# Staphylococcus aureus THIF-type NAD/FAD binding fold domain-containing protein (SAUSA300_1585)

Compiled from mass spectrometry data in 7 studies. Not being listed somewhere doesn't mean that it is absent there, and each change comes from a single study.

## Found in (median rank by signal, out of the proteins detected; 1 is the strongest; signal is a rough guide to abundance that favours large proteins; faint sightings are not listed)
cultured cells: no. 570 of 1400 (7 studies, 410 to 780)

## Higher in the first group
Staphylococcus aureus JE2 (MRSA) cultures grown on agar | growth in milk vs growth on BHI | 1.5x (n=5)
Staphylococcus aureus JE2 (MRSA) cultures grown on agar | growth in milk vs growth on bovine serum | 1.9x (n=5)

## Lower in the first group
secreted proteins from Staphylococcus aureus USA300 LAC cultures grown in TSB | 6 h vs 3 h of growth | 3x (n=4)
Staphylococcus aureus USA300 JE2 cultures in BHI broth | cefazolin (16 µg/mL) vs untreated | 1.8x (n=3)